uppP (Undecaprenyl-diphosphatase), Pseudomonas aeruginosa [Q9I2E5]

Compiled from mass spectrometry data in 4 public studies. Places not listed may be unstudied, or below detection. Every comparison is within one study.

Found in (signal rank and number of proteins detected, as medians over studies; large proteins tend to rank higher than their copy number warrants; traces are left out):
  cultured cells (Pseudomonas aeruginosa with Pseudomonas phage WCHPA-P1): no. 1400 of 3400 (1 study)
  cultured cells: no. 2000 of 3300 (2 studies, 1500 to 2400)

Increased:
  nutrient-replete growth vs 48 h nitrogen starvation, in Pseudomonas aeruginosa UCBPP-PA14 cells in MOPS minimal medium: 2.8× (n=4)